## Polar metabolites in whole wandering third-instar Drosophila melanogaster larvae on standard diet (HILIC, positive mode)

Whole wandering third-instar larvae from a control line carrying only the ubiquitous daughterless-GAL4 driver were raised on standard food. Larvae were extracted in cold methanol, and the amount loaded was matched to the protein content of each sample. Polar metabolites were measured by hydrophilic interaction chromatography with positive-mode mass spectrometry, using a targeted panel of amino acids, nucleosides and related compounds.

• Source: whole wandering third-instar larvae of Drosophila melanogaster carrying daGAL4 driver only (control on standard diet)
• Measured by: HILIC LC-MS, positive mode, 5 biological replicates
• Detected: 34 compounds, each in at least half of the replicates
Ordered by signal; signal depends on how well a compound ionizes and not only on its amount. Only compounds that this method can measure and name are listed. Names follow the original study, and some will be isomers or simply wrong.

| rank | molecule | found in |
| --- | --- | --- |
| 1 | Proline | 5/5 |
| 2 | Histidine | 5/5 |
| 3 | Arginine | 5/5 |
| 4 | Tyrosine | 5/5 |
| 5 | Leucine | 5/5 |
| 6 | Alanine | 5/5 |
| 7 | Lysine | 5/5 |
| 8 | Phenylalanine | 5/5 |
| 9 | Carnitine | 5/5 |
| 10 | CAR 2:0 | 5/5 |
| 11 | Methionine | 5/5 |
| 12 | Tryptophan | 5/5 |
| 13 | Sarcosine | 5/5 |
| 14 | Threonine | 5/5 |
| 15 | Inosine | 5/5 |
| 16 | Adenosine | 5/5 |
| 17 | Phosphocholine | 5/5 |
| 18 | GABA | 5/5 |
| 19 | 2-Aminobutyric acid | 5/5 |
| 20 | AMP | 5/5 |
| 21 | Guanosine | 5/5 |
| 22 | Ornithine | 5/5 |
| 23 | Glycine | 5/5 |
| 24 | Cytidine | 5/5 |
| 25 | Hypoxanthine | 5/5 |
| 26 | S-Adenosylmethionine | 5/5 |
| 27 | N-Acetylglucosamine | 5/5 |
| 28 | Citrulline | 5/5 |
| 29 | Cystathionine | 5/5 |
| 30 | 5'-Methylthioadenosine | 5/5 |
| 31 | NAD+ | 5/5 |
| 32 | Adenine | 5/5 |
| 33 | Cytosine | 5/5 |
| 34 | Acetylcholine | 3/5 |

Free amino acids dominate, led by proline, histidine and arginine; proline is a major energy substrate and abundant free amino acid in insect haemolymph. Tyrosine is also prominent, consistent with wandering larvae building up tyrosine for cuticle tanning at pupariation. Whole larvae include gut contents, so some signal may come from the food.